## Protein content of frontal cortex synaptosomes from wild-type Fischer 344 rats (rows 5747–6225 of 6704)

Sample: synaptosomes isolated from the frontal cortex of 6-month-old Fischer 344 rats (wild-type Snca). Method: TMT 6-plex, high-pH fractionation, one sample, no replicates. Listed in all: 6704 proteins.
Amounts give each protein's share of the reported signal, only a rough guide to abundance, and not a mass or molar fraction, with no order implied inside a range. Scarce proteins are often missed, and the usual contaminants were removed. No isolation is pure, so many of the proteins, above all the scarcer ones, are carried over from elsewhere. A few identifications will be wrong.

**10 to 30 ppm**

| gene | protein | annotated in |
| --- | --- | --- |
| Adat2 | tRNA-specific adenosine deaminase 2 |  |
| Bod1 | Biorientation of chromosomes in cell division protein 1 | cytoplasm and cytoskeleton |
| Ccdc50 | Coiled-coil domain-containing protein 50 |  |
| Cyb5r2 | NADH-cytochrome b5 reductase 2 |  |
| Dcaf11 | DDB1- and CUL4-associated factor 11 |  |
| Dyrk2 | Dual specificity tyrosine-phosphorylation-regulated kinase 2 |  |
| Eogt | EGF domain-specific O-linked N-acetylglucosamine transferase | endoplasmic reticulum |
| Fam19a2 |  |  |
| Glyr1 | Cytokine-like nuclear factor N-PAC | nucleus and chromosome |
| Hikeshi | Protein Hikeshi | cytoplasm and cytosol |
| Kalrn | Kalirin | cytoplasm and cytoskeleton |
| Kcnq5 | Potassium voltage-gated channel subfamily Q member 5 |  |
| Klhl14 | Kelch-like protein 14 |  |
| Klhl7 | Kelch-like protein 7 | nucleus and cytoplasm |
| Lpcat3 | Lysophospholipid acyltransferase 5 | endoplasmic reticulum |
| Mtg1 | Mitochondrial GTPase 1 |  |
| Olig1 | Oligodendrocyte transcription factor 1 | nucleus |
| Rhbdd3 | Rhomboid domain-containing protein 3 | membrane |
| Sart1 | U4/U6.U5 tri-snRNP-associated protein 1 | nucleus |
| Slc25a16 | Solute carrier family 25 member 16 | mitochondrion |
| Sult1d1/Sult2b1 | Sulfotransferase 1 family member D1 | cytoplasm |
| Tbkbp1 | TANK-binding kinase 1-binding protein 1 |  |
| Tmem245 | Transmembrane protein 245 | membrane |
| Ube2a | Ubiquitin-conjugating enzyme E2A |  |
| Xkr6 | XK-related protein 6 | cell membrane |
| Ylpm1 | YLP motif-containing protein 1 | nucleus |

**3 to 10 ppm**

| gene | description |
| --- | --- |
| A0A0G2JUM8 |  |
| A0A0G2JW13 |  |
| A0A0G2JXG5 |  |
| A0A0G2K3L0 |  |
| A0A0G2K4U7 |  |
| Aamdc | Mth938 domain-containing protein |
| Abca8 | ATP binding cassette subfamily A member 8 |
| Abcc3 | ATP-binding cassette sub-family C member 3 |
| Abcg1 | ATP binding cassette subfamily G member 1 |
| Abhd17c | Alpha/beta hydrolase domain-containing protein 17C |
| Acbd4 | Acyl-CoA-binding domain-containing protein 4 |
| Accs | 1-aminocyclopropane-1-carboxylate synthase-like |
| Ace2 | Angiotensin-converting enzyme 2 |
| Adar | Double-stranded RNA-specific adenosine deaminase |
| Adck5 | AarF domain containing kinase 5 |
| Adnp | Activity-dependent neuroprotector homeobox protein |
| Adora1 | Adenosine receptor A1 |
| Akr1c19 | Aldo-keto reductase family 1, member C19 |
| Alg12 | Mannosyltransferase |
| Alk | Tyrosine-protein kinase receptor |
| Alkbh5 | RNA demethylase ALKBH5 |
| Anapc4 | Anaphase-promoting complex subunit 4 |
| Anapc5 | Anaphase-promoting complex subunit 5 |
| Ankrd16 | Ankyrin repeat domain-containing protein 16 |
| Ankrd40 | Ankyrin repeat domain 40 |
| Ankrd50 | Ankyrin repeat domain containing 50 |
| Ankrd63 |  |
| Apoc1 | Apolipoprotein C-I |
| Arhgap29 | Rho GTPase-activating protein 29 |
| Arhgef17 | Rho guanine nucleotide exchange factor 17 |
| Arsg | Arylsulfatase G |
| Asb6 | Ankyrin repeat and SOCS box-containing 6 |
| Asphd1 | Aspartate beta-hydroxylase domain containing 1 |
| Atg13 | Autophagy-related protein 13 |
| Atpaf2 | ATP synthase mitochondrial F1 complex assembly factor 2 |
| Bcl7b |  |
| Bet1 | BET1 homolog |
| Birc3 | RING-type E3 ubiquitin transferase |
| Brd4 | Bromodomain containing 4 |
| Btaf1 | B-TFIID TATA-box binding protein associated factor 1 |
| C13h1orf21 | Similar to human chromosome 1 open reading frame 21 |
| C1qb | Complement C1q subcomponent subunit B |
| C1qtnf4 |  |
| C5 | Complement C5 |
| C9 | Complement component C9 |
| C9h2orf69 | Similar to human chromosome 2 open reading frame 69 |
| Ca8 | Carbonic anhydrase-related protein |
| Cacna1d | Voltage-dependent L-type calcium channel subunit alpha-1D |
| Cacnb2 | Voltage-dependent L-type calcium channel subunit beta-2 |
| Calhm2 | Calcium homeostasis modulator protein 2 |
| Camk1g | Calcium/calmodulin-dependent protein kinase type 1G |
| Carhsp1 | Calcium-regulated heat stable protein 1 |
| Cavin3 | Caveolae-associated protein 3 |
| Cbx1 | Chromobox 1 |
| Ccdc120 | Coiled-coil domain containing 120 |
| Ccp110 | Centriolar coiled-coil protein 110 |
| Cd109 | CD109 antigen |
| Cd48 | CD48 antigen |
| Cdc42ep1 | Cdc42 effector protein 1 |
| Celf4 |  |
| Cep97 | Centrosomal protein of 97 kDa |
| Cgnl1 | Cingulin-like 1 |
| Chd2 | Chromodomain helicase DNA binding protein 2 |
| Chd3 | Chromodomain helicase DNA binding protein 3 |
| Chka | Choline kinase alpha |
| Chmp1b2 | Charged multivesicular body protein 1B2 |
| Cic | Protein capicua homolog |
| Clcn4 | H(+)/Cl(-) exchange transporter 4 |
| Clec2d11 | C-type lectin domain family 2 member D11 |
| Clstn2 | Calsyntenin-2 |
| Clvs2 | Clavesin-2 |
| Cmtm5 | CKLF-like MARVEL transmembrane domain containing 5 |
| Cnnm4 | Metal transporter CNNM4 |
| Cntnap5c | Contactin-associated protein like 5-3 |
| Col6a1 | Collagen alpha-1(VI) chain |
| Commd2 | COMM domain containing 2 |
| Cox18 | Cytochrome c oxidase assembly factor COX18 |
| Crhbp | Corticotropin-releasing factor-binding protein |
| Cstpp1 | Centriolar satellite-associated tubulin polyglutamylase complex regulator 1 |
| Ctnna3 |  |
| Ctnnbl1 | Beta-catenin-like protein 1 |
| Ctr9 | RNA polymerase-associated protein CTR9 homolog |
| Custos | Protein CUSTOS |
| Dcun1d3 | DCN1-like protein 3 |
| Dcun1d4 | DCN1-like protein |
| Ddr1 | Epithelial discoidin domain-containing receptor 1 |
| Ddx18 | ATP-dependent RNA helicase |
| Ddx20 | Probable ATP-dependent RNA helicase DDX20 |
| Ddx50 | RNA helicase |
| Dennd11 | DENN domain-containing protein 11 |
| Dffa | Caspase-activated deoxyribonuclease inhibitor short form |
| Dgcr2 | Integral membrane protein DGCR2/IDD |
| Dhrs11 | Dehydrogenase/reductase SDR family member 11 |
| Dhrs13 |  |
| Dhrsx | Polyprenol dehydrogenase |
| Dido1 | Death-inducer obliterator 1 |
| Dis3 | Exosome complex exonuclease RRP44 |
| Dnajc28 | DnaJ heat shock protein family (Hsp40) member C28 |
| Dohh | Deoxyhypusine hydroxylase |
| Dolk | dolichol kinase |
| Dph1 | 2-(3-amino-3-carboxypropyl)histidine synthase subunit 1 |
| Dph6 | Diphthine--ammonia ligase |
| Dpy19l3 | Dpy-19 like C-mannosyltransferase 3 |
| Dpyd | Dihydropyrimidine dehydrogenase [NADP(+)] |
| Dusp23 | Dual specificity protein phosphatase 23 |
| Dynlt1 | Dynein light chain Tctex-type 1 |
| Dyrk1b | dual-specificity kinase |
| Dysf | Dysferlin |
| Ebag9 | Receptor-binding cancer antigen expressed on SiSo cells |
| Edem3 | alpha-1,2-Mannosidase |
| Efcab14 | EF-hand calcium binding domain 14 |
| Efhd1 | EF-hand domain family, member D1 |
| Elac1 | Zinc phosphodiesterase ELAC protein 1 |
| Elac2 | Zinc phosphodiesterase ELAC protein 2 |
| Eola2 | Endothelium and lymphocyte associated ASCH domain 2 |
| Ep400 | E1A-binding protein p400 |
| Epb41l5 | Band 4.1-like protein 5 |
| Epha10 | EPH receptor A10 |
| Epha3 | Ephrin type-A receptor 3 |
| Ercc1 | ERCC excision repair 1, endonuclease non-catalytic subunit |
| Ercc4 | DNA repair endonuclease XPF |
| Exosc5 | Exosome component 5 |
| Ext1 | Exostosin-1 |
| Extl1 | Exostosin-like 1 |
| Eya4 | Eyes absent homolog |
| F1LU03 | Glyceraldehyde-3-phosphate dehydrogenase |
| Faf1 | FAS-associated factor 1 |
| Fam124a | Family with sequence similarity 124 member A |
| Fam131a | Family with sequence similarity 131, member A |
| Fam169a | Family with sequence similarity 169, member A |
| Fam217b | Family with sequence similarity 217, member B |
| Fbxl18 | F-box and leucine-rich repeat protein 18 |
| Fbxl2 | F-box and leucine-rich repeat protein 2 |
| Fbxo44 | F-box protein 44 |
| Fbxo45 | F-box/SPRY domain-containing protein 1 |
| Fbxw5 | F-box/WD repeat-containing protein 5 |
| Fem1b | Protein fem-1 homolog B |
| Fgd3 | FYVE, RhoGEF and PH domain containing 3 |
| Fmo1 | Flavin-containing monooxygenase 1 |
| Foxo1 | Forkhead box protein O1 |
| Fpgt | Fucose-1-phosphate guanylyltransferase |
| Fstl5 | Follistatin-like 5 |
| Fyttd1 | UAP56-interacting factor |
| Gabrg1 | Gamma-aminobutyric acid receptor subunit gamma-1 |
| Gal3st3 | Galactose-3-O-sulfotransferase 3 |
| Gan | Gigaxonin |
| Gapdhl2 | glyceraldehyde-3-phosphate dehydrogenase (phosphorylating) |
| Gar1 | H/ACA ribonucleoprotein complex subunit 1 |
| Gas2 | Growth arrest-specific protein 2 |
| Gatad2b | GATA zinc finger domain containing 2B |
| Gemin4 | Gem (nuclear organelle) associated protein 4 |
| Gfod1 |  |
| Gga2 | Golgi associated, gamma adaptin ear containing, ARF binding protein 2 |
| Ggps1 | Geranylgeranyl pyrophosphate synthase |
| Ggt1 | Glutathione hydrolase 1 proenzyme |
| Gigyf1 | GRB10 interacting GYF protein 1 |
| Gimap8 | GTPase IMAP family member 8 |
| Gng13 | G protein subunit gamma 13 |
| Gnptab | N-acetylglucosamine-1-phosphotransferase subunits alpha/beta |
| Gpaa1 | GPI-anchor transamidase component GPAA1 |
| Gramd2b | GRAM domain-containing protein 2B |
| Grid2 | Glutamate receptor ionotropic, delta-2 |
| Gstm2 | Glutathione S-transferase Mu 2 |
| Gtdc1 | tRNA-queuosine alpha-mannosyltransferase |
| Gtf3c4 | General transcription factor IIIC subunit 4 |
| H1f10 | H1.10 linker histone |
| H3-3b | Histone H3.3 |
| H4f3 | H1.3 linker histone, cluster member |
| Hdac1 | Histone deacetylase 1 |
| Hddc3 | Guanosine-3',5'-bis(diphosphate) 3'-pyrophosphohydrolase MESH1 |
| Heca | Hdc homolog, cell cycle regulator |
| Hectd2 | HECT-type E3 ubiquitin transferase |
| Hhipl1 | Soluble scavenger receptor cysteine-rich domain-containing protein SSC5D |
| Hmg20a | High mobility group protein 20A |
| Hmgn1 | High-mobility group nucleosome binding domain 1 |
| Hspb8 | Heat shock protein beta-8 |
| Htatsf1 | 17S U2 SnRNP complex component HTATSF1 |
| Iba57 | Iron-sulfur cluster assembly factor IBA57, mitochondrial |
| Ift27 | Intraflagellar transport 27 |
| Ift56 | Intraflagellar transport protein 56 |
| Ift80 | Intraflagellar transport protein 80 homolog |
| Ift81 | Intraflagellar transport protein 81 homolog |
| Igsf11 | Immunoglobulin superfamily member 11 |
| Ilkap | Integrin-linked kinase-associated serine/threonine phosphatase 2C |
| Inpp4b | Type II inositol 3,4-bisphosphate 4-phosphatase |
| Ints14 | Integrator complex subunit 14 |
| Ints2 | BRCA1 interacting helicase 1 |
| Ireb2 | Iron-responsive element-binding protein 2 |
| Irf2bpl | Probable E3 ubiquitin-protein ligase IRF2BPL |
| Kank4 | KN motif and ankyrin repeat domains 4 |
| Kcnh2/Kcnh6 | Voltage-gated inwardly rectifying potassium channel KCNH2 |
| Kcnj12 | ATP-sensitive inward rectifier potassium channel 12 |
| Kcnj9 | G protein-activated inward rectifier potassium channel 3 |
| Kcnq3 | Potassium voltage-gated channel subfamily KQT member 3 |
| Kdm1a |  |
| Kdm3b | Lysine-specific demethylase |
| Kif17 | Kinesin-like protein |
| Kif5a | Kinesin-like protein |
| Klc4 | Kinesin light chain 4 |
| Klhdc8b | Kelch domain-containing protein 8B |
| Klhdc9 | Kelch domain-containing protein 9 |
| Klhl11 | Kelch-like protein 11 |
| Klhl9 | Kelch-like 9 (Drosophila) |
| Kng1 | Kininogen-1 |
| Lamb1 | Laminin subunit beta-1 |
| Large1 | LARGE xylosyl- and glucuronyltransferase 1 |
| Lmbrd1 | Lysosomal cobalamin transport escort protein LMBD1 |
| Lpin1 | phosphatidate phosphatase |
| Luc7l2 | RNA-binding protein Luc7-like |
| Luc7l3 | Luc7-like protein |
| Lum | Lumican |
| Lurap1 | Leucine rich adaptor protein 1 |
| M0R970 |  |
| Maco1 | Macoilin |
| Mad1l1 | Mitotic arrest deficient 1 like 1 |
| Magee1 | Melanoma-associated antigen E1 |
| Man2b1 | Alpha-mannosidase |
| Map1 | T-kininogen 1 |
| Map2k5 | Dual specificity mitogen-activated protein kinase kinase 5 |
| Mapk12 | Mitogen-activated protein kinase 12 |
| Matn4 | Matrilin 4 |
| Mdga1 | MAM domain-containing glycosylphosphatidylinositol anchor protein 1 |
| Med15 | Mediator of RNA polymerase II transcription subunit 15 |
| Med16 | Mediator of RNA polymerase II transcription subunit 16 |
| Med23 | Mediator of RNA polymerase II transcription subunit 23 |
| Med24 | Mediator of RNA polymerase II transcription subunit 24 |
| Mepce | RNA methyltransferase |
| Mest | Mesoderm-specific transcript homolog protein |
| Mettl9 | Methyltransferase 9, His-X-His N1(pi)-histidine |
| Mex3c |  |
| Mfap3/Mfap3l | Microfibril-associated glycoprotein 3 |
| Mfsd5 | Molybdate-anion transporter |
| Mfsd6 | Major facilitator superfamily domain-containing protein 6 |
| Mib2 | E3 ubiquitin-protein ligase MIB2 |
| Mical2 | [F-actin]-monooxygenase MICAL2 |
| Mocs3 | Adenylyltransferase and sulfurtransferase MOCS3 |
| Mpv17 | Mitochondrial inner membrane protein Mpv17 |
| Mre11 | Double-strand break repair protein MRE11 |
| Mrp63 |  |
| Mrpl10 | Large ribosomal subunit protein uL10m |
| Mrpl17 | Large ribosomal subunit protein bL17m |
| Mrpl22 | Large ribosomal subunit protein uL22m |
| Mrpl34 | Ribosomal protein L34 |
| Mrpl51 | Large ribosomal subunit protein mL51 |
| Mrs2 | Magnesium transporter MRS2 homolog, mitochondrial |
| Msh2 | DNA mismatch repair protein Msh2 |
| Nadk | NAD kinase |
| Nat10 | RNA cytidine acetyltransferase |
| Nbeal1 | Neurobeachin-like 1 |
| Ncf4 | Neutrophil cytosol factor 4 |
| Necab3 | E2F transcription factor 1 |
| Nelfe | Negative elongation factor E |
| Nfx1 | Nuclear transcription factor, X-box binding 1 |
| Nfyb | Nuclear transcription factor Y subunit beta |
| Nhp2 |  |
| Nmrk1 | Nicotinamide riboside kinase 1 |
| Nol7 | Nucleolar protein 7 |
| Nono | Non-POU domain-containing octamer-binding protein |
| Nop16 | Nucleolar protein 16 |
| Nop2 | Nucleolar protein 1 |
| Nop58 | Nucleolar protein 58 |
| Nosip | Nitric oxide synthase-interacting protein |
| Notch1 | Neurogenic locus notch homolog protein 1 |
| Nradd | Death domain-containing membrane protein NRADD |
| Nudcd2 | NudC domain-containing protein 2 |
| Nudt18 | 8-oxo-dGDP phosphatase NUDT18 |
| Opalin | Opalin |
| Optn | Optineurin |
| ORF1 | Carboxylic ester hydrolase |
| Os9 | Protein OS-9 |
| Osgep | tRNA N6-adenosine threonylcarbamoyltransferase |
| Otof | Otoferlin |
| Otud4 | ubiquitinyl hydrolase 1 |
| Otulinl | Inactive ubiquitin thioesterase OTULINL |
| P20767 | Ig lambda-2 chain C region |
| Panx1 | Pannexin-1 |
| Panx2 | Pannexin-2 |
| Pard6a | Partitioning defective 6 homolog alpha |
| Parp9 | Parp9 protein |
| Paxbp1 | PAX3 and PAX7 binding protein 1 |
| Pcdh20 | Protocadherin-20 |
| Pcdhgb5 |  |
| Pdcd4 | Programmed cell death protein 4 |
| Pds5a | Sister chromatid cohesion protein PDS5 homolog A |
| Pex13 | Peroxisomal membrane protein PEX13 |
| Pex19 | Peroxisomal biogenesis factor 19 |
| Phactr4 | Phosphatase and actin regulator |
| Phf3 | PHD finger protein 3 |
| Phip | Pleckstrin homology domain interacting protein |
| Phospho2 | Pyridoxal phosphate phosphatase PHOSPHO2 |
| Phyhd1 | Phytanoyl-CoA dioxygenase domain-containing protein 1 |
| Pin4 | Peptidyl-prolyl cis-trans isomerase |
| Plcg2 | 1-phosphatidylinositol 4,5-bisphosphate phosphodiesterase gamma-2 |
| Pld4 | spleen exonuclease |
| Plekhf2 | Pleckstrin homology domain-containing family F member 2 |
| Plekhm3 | Pleckstrin homology domain containing M3 |
| Plscr4 | Phospholipid scramblase |
| Pltp | Phospholipid transfer protein |
| Pm20d2 | Xaa-Arg dipeptidase |
| Pofut1 | GDP-fucose protein O-fucosyltransferase 1 |
| Poglut3 | Protein O-glucosyltransferase 3 |
| Pogz | Pogo transposable element with ZNF domain |
| Polr2c | DNA-directed RNA polymerase II subunit RPB3 |
| Polr3b | DNA-directed RNA polymerase |
| Pon1 | Serum paraoxonase/arylesterase 1 |
| Ppfia4 | Liprin-alpha-4 |
| Ppig | Peptidyl-prolyl cis-trans isomerase G |
| Ppp1r1a | Protein phosphatase 1 regulatory subunit 1A |
| Ppp1r8 |  |
| Pptc7 | Protein phosphatase |
| Prelid3b | PRELI domain containing protein 3B |
| Prkab1 | 5'-AMP-activated protein kinase subunit beta-1 |
| Prkcq | Protein kinase C theta type |
| Prkn | E3 ubiquitin-protein ligase parkin |
| Prorp | Mitochondrial ribonuclease P catalytic subunit |
| Prpf4 | U4/U6 small nuclear ribonucleoprotein Prp4 |
| Psmg1 | Proteasome assembly chaperone 1 |
| Ptbp3 | Polypyrimidine tract-binding protein 3 |
| Ptprr | Receptor-type tyrosine-protein phosphatase R |
| Pttg1ip | Pituitary tumor-transforming gene 1 protein-interacting protein |
| Pycard | PYD and CARD domain containing |
| Q4G008 | Uncharacterized protein KIAA0930 homolog |
| Qprt | Nicotinate-nucleotide pyrophosphorylase [carboxylating] |
| Rab26 | Ras-related protein Rab-26 |
| Rab36 | Ras-related protein Rab-36 |
| Rabac1 | Prenylated Rab acceptor protein 1 |
| Rai14 | Ankycorbin |
| Ranbp10 | RAN binding protein 10 |
| Rapgef3 | Rap guanine nucleotide exchange factor 3 |
| Rbfa | Ribosome binding factor A |
| Rbm10/Rbm5 | RNA-binding protein 10 |
| Rbm12b | RNA binding motif protein 12B |
| Rbm15b | Putative RNA-binding protein 15B |
| Rbm45 | RNA-binding protein 45 |
| Rc3h2 | RING-type E3 ubiquitin transferase |
| Recql | ATP-dependent DNA helicase Q1 |
| Rela | Transcription factor p65 |
| Rfc4 | Replication factor C subunit 4 |
| Rfesd | Rieske domain-containing protein |
| Rgs10 | Regulator of G-protein signaling 10 |
| Rhbdf1 | Inactive rhomboid protein 1 |
| Ric1 | Protein RIC1 homolog |
| Rnf216 | Ring finger protein 216 |
| Rpap2 | RNA polymerase II subunit B1 CTD phosphatase Rpap2 |
| Rpia | Ribose-5-phosphate isomerase |
| Rpp25l |  |
| Rprd2 | Regulation of nuclear pre-mRNA domain containing 2 |
| Rps29 | Small ribosomal subunit protein uS14 |
| Rragd | Ras-related GTP-binding protein |
| Rrp12 | Ribosomal RNA processing 12 |
| Rsl1d1 | Ribosomal L1 domain-containing protein 1 |
| Rtn4r | Reticulon-4 receptor |
| Rxrb/Rxrg/Rxra | Retinoic acid receptor RXR-beta |
| S100a1 | Protein S100-A1 |
| S100a8 | Protein S100-A8 |
| Samd12 | Sterile alpha motif domain containing 12 |
| Samd4a | Protein Smaug homolog 1 |
| Scap | Sterol regulatory element-binding protein cleavage-activating protein |
| Sdhaf3 | Succinate dehydrogenase assembly factor 3, mitochondrial |
| Sdhaf4 |  |
| Sec11a | Signal peptidase complex catalytic subunit SEC11A |
| Serpina3m | Serine protease inhibitor A3M |
| Serpinf1 | Serine (Or cysteine) peptidase inhibitor, clade F, member 1 |
| Sgf29 | SAGA-associated factor 29 |
| Slc24a4 | Slc24a4 protein |
| Slc27a2 | Long-chain fatty acid transport protein 2 |
| Slc2a6 | Solute carrier family 2 member 6 |
| Slc6a8 | Sodium- and chloride-dependent creatine transporter 1 |
| Slitrk2 | SLIT and NTRK-like family, member 2 |
| Smarcad1 | SWI/SNF-related matrix-associated actin-dependent regulator of chromatin subfamily A containing DEAD/H box 1 |
| Smarce1 | SWI/SNF-related matrix-associated actin-dependent regulator of chromatin subfamily E member 1 |
| Smim12 | Small integral membrane protein 12 |
| Sncg | Gamma-synuclein |
| Sowaha | Sosondowah ankyrin repeat domain family member A |
| Spns1 | Protein spinster homolog 1 |
| Srebf2 | Sterol regulatory element-binding protein 2 |
| Srrm2 | Serine/arginine repetitive matrix 2 |
| Srsf11 | Similar to splicing factor p54, isoform CRA_b |
| Stard3 |  |
| Steap2 | STEAP2 metalloreductase |
| Stk16 | Serine/threonine-protein kinase 16 |
| Sugct | Succinyl-CoA:glutarate CoA-transferase |
| Svil | Supervillin |
| Synj2 | Synaptojanin-2 |
| Tango2 | Transport and golgi organization 2 homolog |
| Tapbpl |  |
| Tbc1d12 | TBC1 domain family member 12 |
| Tbc1d32 | Protein broad-minded |
| Tctn1 | Tectonic family member 1 |
| Terf2ip | Telomeric repeat-binding factor 2-interacting protein 1 |
| Tfb2m | Dimethyladenosine transferase 2, mitochondrial |
| Tgfbi | Transforming growth factor-beta-induced protein ig-h3 |
| Thoc6 | THO complex subunit 6 homolog |
| Thra | Thyroid hormone receptor alpha |
| Tia1 | Cytotoxic granule associated RNA binding protein TIA1 |
| Timmdc1 | Complex I assembly factor TIMMDC1, mitochondrial |
| Tmem168 | Transmembrane protein 168 |
| Tmem198 | Transmembrane protein 198 |
| Tmem254 | Transmembrane protein 254 |
| Tmem43 | Transmembrane protein 43 |
| Tmem59l | Transmembrane protein 59-like |
| Tmf1 | TATA element modulatory factor |
| Tnrc6b | Trinucleotide repeat containing adaptor 6B |
| Tox4/Tox2/Tox3 | TOX high mobility group box family member 4 |
| Tpst1 | Protein-tyrosine sulfotransferase 1 |
| Tra2a | Transformer-2 protein homolog alpha |
| Traf2 | TNF receptor-associated factor |
| Trim25 | E3 ubiquitin/ISG15 ligase TRIM25 |
| Trim37 | E3 ubiquitin-protein ligase TRIM37 |
| Trim7 | RING-type E3 ubiquitin transferase |
| Trip10 | Cdc42-interacting protein 4 |
| Tsc22d1 | TSC22 domain family protein 1 |
| Tsen34 | tRNA-splicing endonuclease subunit Sen34 |
| Tsr1 | Pre-rRNA-processing protein TSR1 homolog |
| Ttc17 | Tetratricopeptide repeat protein 17 |
| Ttc4 | Tetratricopeptide repeat domain 4 |
| Tubgcp6 | Gamma-tubulin complex component 6 |
| Tut4 | Terminal uridylyl transferase 4 |
| Twnk | Twinkle mtDNA helicase |
| Ube2j2 | Ubiquitin-conjugating enzyme E2 J2 |
| Ube2q2 | Ubiquitin conjugating enzyme E2 Q2 |
| Ubqln4 | Ubiquilin-4 |
| Ubr7 | Putative E3 ubiquitin-protein ligase UBR7 |
| Ubxn7 | UBX domain-containing protein 7 |
| Uckl1 | Uridine-cytidine kinase |
| Unkl | Unk like zinc finger |
| Usp20 | Ubiquitin carboxyl-terminal hydrolase |
| Usp35 | Ubiquitin carboxyl-terminal hydrolase |
| Utp14a | UTP14, U3 small nucleolar ribonucleoprotein, homolog A (Yeast) |
| Vash1 | Vasohibin 1 |
| Vasp | Vasodilator-stimulated phosphoprotein |
| Vps37a |  |
| Vps37c | VPS37C subunit of ESCRT-I |
| Vstm2l |  |
| Vwa5b1 | von Willebrand factor A domain containing 5B1 |
| Wdfy2 | WD repeat and FYVE domain containing 2 |
| Wdr12 | Ribosome biogenesis protein WDR12 |
| Wdr43 | WD repeat-containing protein 43 |
| Whrn | Whirlin |
| Wrn | Bifunctional 3'-5' exonuclease/ATP-dependent helicase WRN |
| Xab2 | Pre-mRNA-splicing factor SYF1 |
| Xkr7 | XK-related protein 7 |
| Xpo6 | Exportin-6 |
| Yrdc | Threonylcarbamoyl-AMP synthase |
| Ythdc1 | YTH domain-containing protein 1 |
| Yy2 | Transcription factor YY2 |
| Zbtb20 | Zinc finger and BTB domain containing 20 |
| Zdhhc22 | Palmitoyltransferase ZDHHC22 |
| Zfp273l-ps1 | Zinc finger protein 273 like, pseudogene 1 |
| Zfp706 | Zfp706 protein |
| Zmat2 |  |
| Znfx1 | NFX1-type zinc finger-containing protein 1 |
| Znrf2 | E3 ubiquitin-protein ligase ZNRF2 |